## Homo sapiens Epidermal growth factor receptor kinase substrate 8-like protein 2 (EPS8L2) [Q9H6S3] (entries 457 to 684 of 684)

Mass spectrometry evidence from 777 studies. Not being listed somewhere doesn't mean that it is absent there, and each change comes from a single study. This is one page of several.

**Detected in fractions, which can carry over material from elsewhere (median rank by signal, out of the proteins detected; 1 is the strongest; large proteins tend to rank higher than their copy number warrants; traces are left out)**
  liver, low-speed pellet  no. 970 of 3600 (1 study)
  A549 cells, late endosomes (Homo sapiens with Influenza A virus)  no. 1400 of 7200 (1 study)
  HBEC34-KT cells, culture medium  no. 1300 of 5000 (1 study)
  HCT116 cells, membranes  no. 1100 of 3800 (1 study)
  naive pluripotent stem cells, chromatin  no. 1400 of 5600 (1 study)
  MDA-MB-231 cells, membranes  no. 1300 of 4300 (1 study)

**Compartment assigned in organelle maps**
  cytosol  U2OS cells, NCI-H727 cells, SGBS adipocytes, SGBS preadipocytes, A549 cells

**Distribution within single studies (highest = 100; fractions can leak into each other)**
  kidney cancer cell lines 100, stomach cancer cell lines 38, large intestine cancer cell lines 36, endometrium cancer cell lines 35, down to bone cancer cell lines 8
  SK-BR-3 cells 100, HCC1954 cells 47, HCC1569 cells 42, HCC1187 cells 34, down to BT-549 cells 21
  BT-20 cells 100, T47D cells 70, HCC1419 cells 65, CAL-51 cells 65, down to MDA-MB-157 cells 31
  SCC61 cells 100, SQ20B cells 70, JSQ-3 cells 20
  hepatocytes 100, liver sinusoidal endothelial cells 33, hepatic stellate cells 19, Kupffer cells 2
  foreskin fibroblasts 100, induced pluripotent stem cells 62, embryoid bodies 47
  HT-29 cells 100, induced pluripotent stem cells 18, RKO cells 5
  foreskin fibroblasts 100, embryoid bodies 63, embryonic stem cells 48
  embryoid bodies 100, foreskin fibroblasts 74, embryonic stem cells 41
  Caki-1 cells 100, ACHN cells 93, A-498 cells 56, Caki-2 cells 36
  TANOUE cells 100, BE-13 cells 79, MN-60 cells 78, KOPN-8 cells 77, down to 697 cells 5
  SU.86.86 cells 100, COR-L24 cells 84, TT cells 51, KYSE-270 cells 16
  NUGC cells 100, MKN cells 3, HFE cells 3
  HCT116 cells 100, U2OS cells 64, RPE1 cells 41, HEK293T cells 6
  Hep3B cells 100, HuH-6 cells 92, HepG2 cells 72, PH5CH hepatocytes 46, down to HLE cells 3
  A431 cells 100, MCF7 cells 60, SK-MEL-147 cells 29, BLM cells 14, down to NCI-H1975 cells 14
  colorectal cancer cell lines culture medium 100, pancreatic cancer cell lines culture medium 59, cancer-associated fibroblasts culture medium 54, lung cancer cell lines culture medium 34
  Panc 10.05 cells 100, SW1990 cells 85, HPAC cells 72, AsPC-1 cells 59, down to MIA PaCa-2 cells 31
  HepG2 cells 100, MCF7 cells 80, A549 cells 42, LNCaP cells 27, down to K562 cells 2
  Hep3B cells 100, Huh-6 cells 92, HepG2 cells 72, PH5CM-LTb1 cells 60, down to HLE cells 3
  NCI-H1975 cells culture medium 100, NCI-H1437 cells culture medium 68, NCI-H23 cells culture medium 12
  SK-OV-3 cells 100, JHOC-5 cells 26, IGROV1 cells 22, CaOV3 cells 21, down to KURAMOCHI cells 10
  MDA-MB-231 cells 100, MCF10A cells 54, BT-549 cells 1
  fractions of MDA-MB-231 cells: small extracellular vesicles 100, motile vesicles 62, blebbisomes 54, large extracellular vesicles 45

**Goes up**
  6 Gy irradiation (48 h) vs untreated, in PBRM1 knockout cells, in human 1BR3-hTERT immortalized fibroblasts: 1.5x (n=2)
  vemurafenib (24 h) vs untreated, in human A375 melanoma cells: 1.9x (n=3)
  cisplatin-resistant vs control, in human A549 lung adenocarcinoma cells: 2.8x (n=3)
  actinomycin D + nutlin-3a vs untreated, in human A549 lung carcinoma cells (lysate): 5.5x (n=3)
  bleomycin (60 ug/mL, 72 h) vs DMSO control, in human A549 lung adenocarcinoma cells: 2.8x (n=5)
  cisplatin vs dimethylformamide vehicle, in human A549 lung carcinoma cells: 2.4x (n=5)
  4 Gy ionizing radiation vs unirradiated, both PRDX6 knockdown, in human A549 lung carcinoma cells: 1.6x (n=3)
  term vs second trimester gestation, in extracellular vesicles isolated from human amniotic fluid: 4.6x (n=6)
  osteogenic induction for 14 days vs growth medium (day 0), mock control cells, in human ASC/TERT1 adipose-derived mesenchymal stem cells carrying an empty vector: 1.9x (n=3)
  triple-negative breast tumor vs matched adjacent non-tumor tissue, in surgically resected breast tissue from patients with triple-negative breast cancer: 2x (n=9)
  SARS-CoV-2 infection (24 h) vs mock, in human Calu-3 cells: 1.5x (n=3)
  embryoid body differentiation vs undifferentiated stem cells, in embryoid bodies differentiated from human HS980 embryonic stem cells vs human HS980 embryonic stem cells: 2.4x (n=3)
  neoplastic parenchyma vs histologically healthy acinar parenchyma, in microdissected parenchymal regions of pancreas from pancreatic ductal adenocarcinoma patients: 2.4x (n=9)
  hydrocortisone (2.75 µM, 48 h) vs vehicle, in human H1944 lung adenocarcinoma cells grown after hormone deprivation: 1.7x (n=3)
  gefitinib-resistant HCC827/GR vs parental HCC827, in human HCC827 lung adenocarcinoma cells: 2.5x (n=3)
  ATP5F1B knockout vs wild type, in human HEK293 cells: quantified only in ATP5F1B KO (n=3)
  HNF4A DNA-binding domain deletion vs wild type, at day 16, in immature hepatocytes (day 16 of differentiation) derived from human embryonic stem cells: 1.9x (n=4)
  miR-940 overexpression vs control pre-miR transfection, in human HT-1080 fibrosarcoma cells: 3.6x (n=4)
  PHD2 and GSTP1 double knockout vs control, in human HT29 colorectal cancer cells: 1.9x (n=3)
  ionizing radiation-induced senescence vs proliferating cells, in human hTERT RPE-1 retinal pigment epithelial cells: 2.8x (n=4)
  replicative senescent vs proliferative, in NP-40-insoluble fraction of human IMR90 lung fibroblasts: 1.6x (n=4)
  replicative senescent vs proliferative, both ATP-supplemented, in NP-40-insoluble fraction of human IMR90 lung fibroblasts: 1.6x (n=4)
  Inflachromene (5 days) vs untreated, in proliferative early-passage human IMR90 lung fibroblasts: 2x (n=3)
  replicative senescence vs proliferative cells, in human IMR90 lung fibroblasts: 1.6x (n=4)
  replicative senescence vs proliferative, in human IMR90 lung fibroblasts: 1.5x (n=4)
  replicative senescence vs proliferative, both treated with 8 uM Bortezomib for 4 h, in human IMR90 lung fibroblasts: 1.6x (n=4)
  induced hepatocytes vs iPSCs, both control, in induced hepatocytes differentiated from human iPSCs in culture vs human induced pluripotent stem cells: 7.5x (n=5)
  day 4 vs day 0 of neuronal differentiation, in H9 human embryonic stem cells differentiating into induced neurons by NGN2 induction: 1.6x (n=2)
  pro-fibrotic conditions (no bFGF, higher seeding density) vs control (bFGF), in decellularized extracellular matrix deposited by iPSC-derived cardiac fibroblasts: 1.8x (n=3)
  day 17 of differentiation vs day 0, in human induced pluripotent stem cells differentiated into keratinocytes in culture: 14x (n=5)
  day 11 of differentiation vs day 0 iPSCs, in human Ff-I01 iPSCs differentiated into hepatocyte-like cells in 2D culture: 2.1x (n=3)
  day 13 of differentiation vs day 0 iPSCs, in human Ff-I01 iPSCs differentiated into hepatocyte-like cells in 2D culture: 3.7x (n=3)
  day 17 of differentiation vs day 0 iPSCs, in human Ff-I01 iPSCs differentiated into hepatocyte-like cells in 2D culture: 7.8x (n=2)
  day 21 of differentiation vs day 0 iPSCs, in human Ff-I01 iPSCs differentiated into hepatocyte-like cells in 2D culture: 12x (n=3)
  chronic BRAF-inhibitor resistant vs parental, both DMSO-treated, in human K029A melanoma cells: 15x (n=3)
  day 18 vs day 14 of differentiation, in iPSC-derived human kidney organoids, cellular fraction: quantified only in day 18 (n=3)
  palbociclib (7 days) vs DMSO, in serum-containing medium, in human MDA-MB-231 breast cancer cells: 2x (n=2)
  palbociclib (7 days) vs DMSO, serum-free medium for the last 24 h, in human MDA-MB-231 breast cancer cells: 1.9x (n=3)
  palbociclib (7 days) vs DMSO, in serum-free culture medium of human MDA-MB-231 breast cancer cells: 1.6x (n=3)
  MDA-MB-231 triple-negative breast cancer cells vs non-tumorigenic MCF-10A cells, in human MDA-MB-231 breast cancer cells vs human MCF-10A breast epithelial cells: 1.9x (n=9)
  DOT1L inhibitor plus EZH2 inhibitor vs DMSO, in human OCI-Ly18 diffuse large B cell lymphoma cells: quantified only in Combination (n=4)
  radioresistant OE33R vs parental radiosensitive OE33P, in human OE33 oesophageal adenocarcinoma cells: 1.9x (n=4)
  pancreatic ductal adenocarcinoma vs normal, in formalin-fixed paraffin-embedded pancreas tissue from people: 4.4x (n=9)
  day 59 duct-like organoids vs day 13 pancreatic progenitors, in pancreatic cells differentiated in vitro from human embryonic stem cell line HUES8: 2.9x (n=3)
  long-term zinc treatment vs untreated, in human PC-3 prostate cancer cells: 2.3x (n=3)
  day 18 vs day 0 of neuronal induction, 2D culture, in human ReNcell neural stem cells differentiated into neurons: 1.5x (n=2)
  palbociclib alone (enlarged) vs palbociclib plus Torin1 for 6 days, in human RPE1 cells arrested in G1 with palbociclib: 1.8x (n=3)
  enlarged cells vs contact-inhibited cells, both in palbociclib for 6 days, in human RPE1 cells arrested in G1 with palbociclib: 1.3x (n=3)
  Nutlin-3a (24 h) vs DMSO, in parental cells, in human U2OS osteosarcoma cells: 3.3x (n=10)
  Nutlin-3a (24 h) vs DMSO, in RFX7 knock-out cells, in human U2OS osteosarcoma cells: 2.1x (n=10)
  H2O2 (5 min) vs untreated, in chromatin fraction of human U2OS cells: 1.6x (n=4)
  1 nM R1881 for 28 h vs DMSO, in human VCaP prostate cancer cells after 2 days in hormone-deprived medium: 1.7x (n=3)

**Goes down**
  22Rv1 prostate cancer cells vs benign RWPE-1 cells, both in MEM, in human 22Rv1 prostate cancer cells vs human RWPE-1 benign prostate epithelial cells: 3.4x (n=3)
  BT-549 triple-negative breast cancer cells vs non-tumorigenic MCF-10A cells, in human BT-549 breast cancer cells vs human MCF-10A breast epithelial cells: 90x (n=9)
  3D culture vs 2D culture, in human C3A hepatocellular carcinoma cells: 1.6x (n=3)
  ERRα shRNA knockdown vs control shRNA, in human Caki-1 clear cell renal carcinoma cells: 1.6x (n=3)
  cortical organoids (IDMA medium) vs undifferentiated iPSCs, in 10-week cortical organoids differentiated from human induced pluripotent stem cells vs human induced pluripotent stem cells (UCLiOO017-A-1 line): quantified only in iPSC (n=3)
  embryoid bodies vs iPSCs, in embryoid bodies differentiated from human hi12 iPSCs vs human hi12 induced pluripotent stem cells: 1.3x (n=3)
  active eosinophilic esophagitis vs controls without active disease, in esophageal biopsies from people: 2x (n=15)
  Barrett's esophagus vs normal esophagus, in esophageal biopsies from humans: 5.4x (n=5)
  indisulam (24 h) vs DMSO, in human HCT116 cells: 1.6x (n=6)
  PNPLA3-I148M vs wild-type PNPLA3, in human Hep3B hepatoma cells with endogenous PNPLA3 (HiBiT-tagged): 1.5x (n=8)
  PNPLA3-I148M vs wild-type PNPLA3, both treated with oleic acid for 16 h, in human Hep3B hepatoma cells with endogenous PNPLA3 (HiBiT-tagged): 1.4x (n=8)
  HCMV infection (72 h) vs mock, in ZAP knockout cells, in human HFF-1 foreskin fibroblasts: 1.6x (n=4)
  MG132 (from 2 h after infection) vs no MG132, in vaccinia virus infection at 12 h, in human HFFF-TERT fibroblasts: 1.3x (n=3)
  narciclasine (24 h) vs DMSO, in human HMC3 microglial cells: 1.5x (n=3)
  Torin2 (24 h) vs DMSO, in human HMC3 microglial cells: 1.9x (n=3)
  PSTK knockout vs wild type, in human HT-1080 cells: 2.1x (n=5)
  day 6 vs day 0 of neuronal differentiation, in H9 human embryonic stem cells differentiating into induced neurons by NGN2 induction: 1.6x (n=2)
  day 8 vs day 0 of neuronal differentiation, in H9 human embryonic stem cells differentiating into induced neurons by NGN2 induction: 2.2x (n=2)
  day 10 vs day 0 of neuronal differentiation, in H9 human embryonic stem cells differentiating into induced neurons by NGN2 induction: 2.3x (n=2)
  day 12 vs day 0 of neuronal differentiation, in H9 human embryonic stem cells differentiating into induced neurons by NGN2 induction: 3x (n=2)
  iPSC 201B7 vs parental dermal fibroblasts, in human induced pluripotent stem cells 201B7 vs human dermal fibroblasts HDF1388 in culture: 25x (n=3)
  Crohn's disease vs healthy control, in intestinal biopsies (ileum or colon) from newly diagnosed, treatment-naive patients and healthy controls: 2x (n=67)
  day 60 vs day 5 of maturation, cTnC D65A mutant, in human iPSC-derived cardiomyocytes: 7.4x (n=3)
  day 3 of neuronal differentiation vs undifferentiated iPSCs, in human KOLF2.1J iPSCs differentiated into neurons in culture: 2.6x (n=5)
  day 5 vs day 3 of doxycycline-induced NGN3 differentiation, in human NGN3-inducible iPSC-derived neurons (NGN3m line) differentiated in culture: quantified only in Day 3 (n=3)
  chromophobe renal cell carcinoma tumour vs adjacent healthy kidney tissue, in adjacent non-tumour kidney tissue from patients with chromophobe renal cell carcinoma: 3.2x (n=10)
  day 34 vs day 22 of differentiation, in kidney organoids differentiated from human induced pluripotent stem cells: 4.6x (n=3)
  hepatocellular carcinoma tumor vs adjacent non-tumorous liver, in immune cell-depleted cell pellets (tumor, hepatocyte and stromal cells) from liver tissue of patients with hepatocellular carcinoma: 1.7x (n=29)
  bicalutamide-resistant vs parental, in human LNCaP prostate cancer cells grown as 3D organoids in matrix: 1.5x (n=4)
  apalutamide-resistant vs parental, in human LNCaP prostate cancer cells grown as 3D organoids in matrix: 1.7x (n=4)
  LNCaP prostate cancer cells vs benign RWPE-1 cells, both in MEM, in human LNCaP prostate cancer cells vs human RWPE-1 benign prostate epithelial cells: 4.5x (n=3)
  idiopathic pulmonary fibrosis vs control, in lung tissue biopsies from adult patients: 1.6x (n=11)
  lung tumor vs normal tumor-adjacent tissue, in lung tissue of non-small cell lung cancer patients: 1.9x (n=25)
  squamous cell carcinoma vs adenocarcinoma, in early-stage non-small cell lung cancer tumours: 1.3x (n=32)
  large cell neuroendocrine carcinoma vs adenocarcinoma, in early-stage non-small cell lung cancer tumours: 1.7x (n=10)
  co-culture with neural progenitor cells vs spheroids alone, in human MCF-7 breast cancer cells FACS-sorted from 3D spheroids: 1.4x (n=4)
  tamoxifen-resistant (TAMR) vs parental, both serum-starved and unstimulated, in human MCF7 breast cancer cells: 3.6x (n=3)
  tamoxifen-resistant (TAMR) cells with 4-hydroxytamoxifen vs parental cells in normal medium, in human MCF7 breast cancer cells: 4x (n=3)
  YKL-06-102 (24 h) vs DMSO, in human MM.1S multiple myeloma cells: 1.3x (n=2)
  day 10 vs day 1 of differentiation, with IGF1, in primary human myotubes differentiated in culture from skeletal muscle myoblasts in serum-free medium: 1.6x (n=4)
  500 nM brequinar (7 days) vs DMSO, in human PaTu-8902 pancreatic cancer cells: 1.7x (n=3)
  5 uM brequinar (7 days) vs DMSO, in human PaTu-8902 pancreatic cancer cells: 1.6x (n=3)
  PC3 prostate cancer cells vs benign RWPE-1 cells, both in MEM, in human PC3 prostate cancer cells vs human RWPE-1 benign prostate epithelial cells: 1.7x (n=3)
  signet ring carcinoma cells vs non-cancerous epithelial cells, in laser-microdissected cells from formalin-fixed prostate tissue of a patient with signet ring cell carcinoma: 1.8x (n=3)
  JNJ-64619178 plus indisulam (96 h) vs DMSO, in human PSN1 pancreatic cancer cells: 2.2x (n=8)
  KSFM vs MEM culture medium in RWPE-1 cells, in human RWPE-1 benign prostate epithelial cells: 1.6x (n=3)
  rosiglitazone vs DMSO (4 days), in in vitro differentiated human SGBS adipocytes: 2.5x (n=4)
  10 µM AKR1C1 inhibitor vs DMSO (4 days), in in vitro differentiated human SGBS adipocytes: 1.6x (n=4)
  10 µM TBBPA vs DMSO (4 days), in in vitro differentiated human SGBS adipocytes: 1.5x (n=4)
  10 µM TBBPS vs DMSO (4 days), in in vitro differentiated human SGBS adipocytes: 2.7x (n=4); this study has 6 more such comparisons
  TBXT-inhibiting DARPin D4 vs control DARPin E3_5, both with non-targeting sgRNA, in human UM-Chor1 chordoma cells expressing Cas9: 2x (n=3)
  TBXT-inhibiting DARPin D4 vs control DARPin E3_5, both with IGFBP3 knockout, in human UM-Chor1 chordoma cells expressing Cas9: 1.8x (n=3)
  stage T2-T3 grade 3 vs stage Ta grade 1 tumours, in urothelial bladder cancer tissue from patients: 2.2x (n=6)
  recipients 4 weeks after transplantation vs donors before transplantation, in urine of people in living kidney transplantation: 2x (n=23)
  recipients 1 year after transplantation vs donors before transplantation, in urine of people in living kidney transplantation: 3x (n=4)

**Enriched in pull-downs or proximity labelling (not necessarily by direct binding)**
  anti-Protrudin immunoprecipitation vs no-antibody control, in immunoprecipitates from DSP-crosslinked human HCT116 cells: 2.8x (n=3)
  PPP4R3A-Venus vs Venus alone, V5 control cells, untreated, in affinity purifications from human OVCAR5 cells: quantified only in V5 R3A (n=3)
  basolateral biotinylated pull-down vs non-biotinylated background, in NeutrAvidin pull-downs from polarized human T84 cell monolayers on transwell inserts: 2.7x (n=4)
  5' cap0 dsRNA vs 5' hydroxyl dsRNA, in nucleic acid affinity pull-downs from lysates of human THP-1 cells: quantified only in dsRNA-CAP0 (n=4)

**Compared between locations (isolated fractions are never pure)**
  immune-enriched vs tumor-enriched cellular neighborhood, in archival FFPE triple-negative breast cancer tissue, laser-microdissected cellular neighborhoods: 1.9x lower (n=4)
  nucleus vs cytosol, resting cells, in Homo sapiens CD4+ T cells: 3.9x lower (n=3)
  membrane/organelle fraction vs cytosol, resting cells, in Homo sapiens CD4+ T cells: 2.5x lower (n=3)
  epithelium overlying fibroblastic foci vs IPF alveoli, in laser-capture microdissected formalin-fixed lung tissue from humans: 2.4x higher (n=11)
  fibroblasts vs embryonic stem cells, in Homo sapiens: 2x lower (n=3)
  fibroblasts vs iPSCs, in Homo sapiens: 1.5x higher (n=3)
  foreskin fibroblasts vs H9 embryonic stem cells, in Homo sapiens: 2.1x higher (n=3)
  foreskin fibroblasts vs HS980 embryonic stem cells, in Homo sapiens: 1.8x higher (n=3)
  immortalized HCMEC/D3 cells vs primary HBMVEC, in Homo sapiens: 10x higher (n=3)
  hepatic stellate cells vs hepatocytes, in Homo sapiens: 4.8x lower (n=3)
  HepG2 cells vs PH5CH hepatocytes, in Homo sapiens: 1.6x higher (n=3)
  HLE cells vs PH5CH hepatocytes, in Homo sapiens: 15x lower (n=3)
  HT-29 cells vs iPSCs, in Homo sapiens: 5.8x higher (n=3)
  KURAMOCHI vs NIHOVCAR3 cells, in Homo sapiens: 2x lower (n=6)
  KURAMOCHI vs CAOV3 cells, in Homo sapiens: 2.1x lower (n=6)
  MoVes vs small EVs, in extracellular vesicles from human MDA-MB-231 breast cancer cells: 1.5x lower (n=3)
  stroma vs tumor epithelium, in Homo sapiens: 2.8x lower (n=15)
  RKO cells vs iPSCs, in Homo sapiens: 3.1x lower (n=3)
  subacromial bursa vs supraspinatus tendon, in Homo sapiens: 1.6x lower (n=7)
  small extracellular vesicles vs cell lysate, in human SW480 colorectal cancer cells: 19x higher (n=3)
  large extracellular vesicles vs cell lysate, in human SW480 colorectal cancer cells: 18x higher (n=3)
  small membrane-bound remnants vs cell lysate, in human SW480 colorectal cancer cells: 5x higher (n=3)
  small extracellular vesicles vs cell lysate, in human SW620 colorectal cancer cells: 26x higher (n=3)
  large extracellular vesicles vs cell lysate, in human SW620 colorectal cancer cells: 21x higher (n=3)
  small membrane-bound remnants vs cell lysate, in human SW620 colorectal cancer cells: 7.5x higher (n=3)

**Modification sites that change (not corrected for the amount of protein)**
  S17 phosphorylation (Q9H6S3): 10% serum (10 min) vs untreated, in human DLD-1 cells: 1.5x lower (n=4)
  S17 phosphorylation (Q9H6S3): MRTX1257 (72 h) vs DMSO, in human NCI-H358 lung cancer cells: 1.8x lower (n=4)
  S17 phosphorylation (Q9H6S3): 10% serum (10 min) vs untreated, in human HaCaT cells: 2.1x higher (n=4)
  S17 phosphorylation (Q9H6S3): doxycycline-induced KRAS G12D vs vehicle, in human iPSC-derived alveolar epithelial type 2 cells carrying doxycycline-inducible KRAS G12D: 1.9x lower (n=4)
  S197 phosphorylation (Q9H6S3): 10% serum (10 min) vs untreated, in human HaCaT cells: 6.2x higher (n=4)
  S197 phosphorylation (Q9H6S3): 10% serum (10 min) vs untreated, in human ML-1 cells: 6.9x higher (n=4)
  S2 phosphorylation (Q9H6S3): cisplatin for 24 h vs untreated, V5 control cells, in human OVCAR5 ovarian cancer cells: 4.5x higher (n=4)
  S2 phosphorylation (Q9H6S3): cisplatin for 24 h vs untreated, V5-CT45 cells, in human OVCAR5 ovarian cancer cells: 2x higher (n=4)
  S2 phosphorylation (Q9H6S3): vvDD-IL2 vaccinia virus infection vs mock, in human PANC-1 pancreatic carcinoma cells: 1.8x higher (n=4)
  S217 phosphorylation (Q9H6S3): okadaic acid vs untreated, in human retinal pigment epithelial cells: 1.4x lower (n=3)
  S217 phosphorylation (Q9H6S3): DYRK1A(WT)-SFB overexpression vs parental, in human RPE-1 retinal pigment epithelial cells: 1.7x lower (n=4)
  S217 phosphorylation (Q9H6S3): kinase-dead DYRK1A(K188R)-SFB vs wild-type DYRK1A-SFB overexpression, in human RPE-1 retinal pigment epithelial cells: 1.6x higher (n=4)
  S217 phosphorylation (Q9H6S3): 4 days vs 0 min of differentiation, in human pluripotent stem cells differentiating into cerebral organoids: 2.7x lower (n=4)
  S217 phosphorylation (Q9H6S3): 8 days vs 0 min of differentiation, in human pluripotent stem cells differentiating into cerebral organoids: 3.9x lower (n=4)
  S240 phosphorylation (Q9H6S3): Salmonella infection (30 min) vs uninfected, in human HCT116 cells: 2.8x higher (n=3)
  S240 phosphorylation (Q9H6S3): MRTX1257 (24 h) vs DMSO, in human MIA PaCa-2 pancreatic cancer cells: 1.4x higher (n=4)
  S240 phosphorylation (Q9H6S3): 8 days vs 0 min of differentiation, in human pluripotent stem cells differentiating into cerebral organoids: 1.7x lower (n=4)
  S240 phosphorylation (Q9H6S3): LB-100 (4 µM, 12 h) vs untreated, in human SW-480 colorectal adenocarcinoma cells: 2.9x higher (n=4)
  S28 phosphorylation (Q9H6S3): 500 nM HSND80 (24 h) vs DMSO, in human MDA-MB-231 breast cancer cells: 2.4x lower (n=4)
  S40 phosphorylation (Q9H6S3): 10% serum (10 min) vs untreated, in human HaCaT cells: 6.1x higher (n=4)
  S459 phosphorylation (Q9H6S3): MRTX1257 (24 h) vs DMSO, in human MIA PaCa-2 pancreatic cancer cells: 1.8x higher (n=4)
  S459 phosphorylation (Q9H6S3): USP7 inhibitor (2 h) vs untreated, in human retinal pigment epithelial cells: 1.6x higher (n=3)
  S459 phosphorylation (Q9H6S3): USP7 inhibitor (4 h) vs untreated, in human retinal pigment epithelial cells: 1.5x higher (n=2)
  S459 phosphorylation (Q9H6S3): okadaic acid vs untreated, in human retinal pigment epithelial cells: 1.5x higher (n=3)
  S463 phosphorylation (Q9H6S3): SARS-CoV-2 infection (24 h) vs mock, in human A549-ACE2 cells: 5.1x higher (n=3)
  S463 phosphorylation (Q9H6S3): 10% serum (10 min) vs untreated, in human cardiac myocytes (HCM) in culture: 1.6x lower (n=4)
  S463 phosphorylation (Q9H6S3): cisplatin for 24 h vs untreated, V5-CT45 cells, in human OVCAR5 ovarian cancer cells: 1.8x higher (n=4)
  S466 phosphorylation (Q9H6S3): 10% serum (10 min) vs untreated, in human HaCaT cells: 2.2x higher (n=4)
  S479 phosphorylation (Q9H6S3): MRTX1257 (24 h) vs DMSO, in human NCI-H358 lung cancer cells: 1.4x higher (n=4)
  S479 phosphorylation (Q9H6S3): 2 µM rosiglitazone vs solvent control, in differentiated human SGBS adipocytes at day 12: 1.7x lower (n=4)
  S479 phosphorylation (Q9H6S3): differentiated adipocytes (solvent) vs preadipocytes, in differentiated human SGBS adipocytes at day 12 vs human SGBS preadipocytes: 2.3x higher (n=4)
  S480 phosphorylation (Q9H6S3): MRTX1257 (24 h) vs DMSO, in human NCI-H358 lung cancer cells: 1.4x higher (n=4)
  S480 phosphorylation (Q9H6S3): MRTX1257 (24 h) vs DMSO, in human MIA PaCa-2 pancreatic cancer cells: 1.4x higher (n=4)
  S480 phosphorylation (Q9H6S3): 2 µM rosiglitazone vs solvent control, in differentiated human SGBS adipocytes at day 12: 1.6x lower (n=4)
  S480 phosphorylation (Q9H6S3): differentiated adipocytes (solvent) vs preadipocytes, in differentiated human SGBS adipocytes at day 12 vs human SGBS preadipocytes: 1.9x higher (n=4)
  S480 phosphorylation (Q9H6S3): MRTX1257 (72 h) vs DMSO, in human SW837 colorectal cancer cells: 1.7x higher (n=4)
  S570 phosphorylation (Q9H6S3): hypoxia and glucose deprivation vs normoxia and glucose-replete, in human 5637 bladder cancer cells: 1.8x lower (n=3)
  S570 phosphorylation (Q9H6S3): 10% serum (10 min) vs untreated, in human BT-474 cells: 2x higher (n=4)
  S570 phosphorylation (Q9H6S3): 10% serum (10 min) vs untreated, in human cardiac myocytes (HCM) in culture: 1.6x higher (n=4)
  S570 phosphorylation (Q9H6S3): 10% serum (10 min) vs untreated, in human DLD-1 cells: 2.3x higher (n=4)
  S570 phosphorylation (Q9H6S3): MRTX1257 (24 h) vs DMSO, in human NCI-H358 lung cancer cells: 2.2x lower (n=4)
  S570 phosphorylation (Q9H6S3): 10% serum (10 min) vs untreated, in human HaCaT cells: 3x higher (n=4)
  S570 phosphorylation (Q9H6S3): 10% serum (10 min) vs untreated, in human HepG2 cells: 1.9x higher (n=4)
  S570 phosphorylation (Q9H6S3): PIM3 overexpression vs control, in human liver cancer cells: 1.6x higher (n=3)
  S570 phosphorylation (Q9H6S3): 10% serum (10 min) vs untreated, in human ML-1 cells: 1.9x higher (n=4)
  S570 phosphorylation (Q9H6S3): cisplatin for 24 h vs untreated, V5-CT45 cells, in human OVCAR5 ovarian cancer cells: 1.8x lower (n=4)
  S570 phosphorylation (Q9H6S3): kinase-dead DYRK1A(K188R)-SFB vs wild-type DYRK1A-SFB overexpression, in human RPE-1 retinal pigment epithelial cells: 1.3x higher (n=4)
  S570 phosphorylation (Q9H6S3): differentiated adipocytes (solvent) vs preadipocytes, in differentiated human SGBS adipocytes at day 12 vs human SGBS preadipocytes: quantified only in preadipocytes (n=4)
  S570 phosphorylation (Q9H6S3): 8 days vs 0 min of differentiation, in human pluripotent stem cells differentiating into cerebral organoids: 1.5x lower (n=4)
  S570 phosphorylation (Q9H6S3): MRTX1257 (24 h) vs DMSO, in human SW837 colorectal cancer cells: 1.7x lower (n=4)
  S570 phosphorylation (Q9H6S3): hypoxia and glucose deprivation vs normoxia and glucose-replete, in human T24 bladder cancer cells: 1.9x lower (n=3)
  S693 phosphorylation (Q9H6S3): 10% serum (10 min) vs untreated, in human BT-474 cells: 2.3x lower (n=4)
  S693 phosphorylation (Q9H6S3): okadaic acid vs untreated, in human retinal pigment epithelial cells: 1.4x higher (n=3)
  T303 phosphorylation (Q9H6S3): 10% serum (10 min) vs untreated, in human HaCaT cells: 3.9x higher (n=4)
  T303 phosphorylation (Q9H6S3): Salmonella infection (30 min) vs uninfected, in human HCT116 cells: 3x lower (n=3)
  T303 phosphorylation (Q9H6S3): Salmonella infection (2 h) vs uninfected, in human HCT116 cells: 1.6x lower (n=3)
  T303 phosphorylation (Q9H6S3): Salmonella infection for 2 h vs 30 min, in human HCT116 cells: 1.8x higher (n=3)
  T303 phosphorylation (Q9H6S3): 10% serum (10 min) vs untreated, in human ML-1 cells: 1.8x higher (n=4)
  T303 phosphorylation (Q9H6S3): vvDD-IL2 vaccinia virus infection vs mock, in human PANC-1 pancreatic carcinoma cells: 1.5x lower (n=4)
  T303 phosphorylation (Q9H6S3): LB-100 (4 µM, 12 h) vs untreated, in human SW-480 colorectal adenocarcinoma cells: quantified only in LB-100 (n=4)
  T465 phosphorylation (Q9H6S3): 10% serum (10 min) vs untreated, in human HaCaT cells: 2.2x higher (n=4)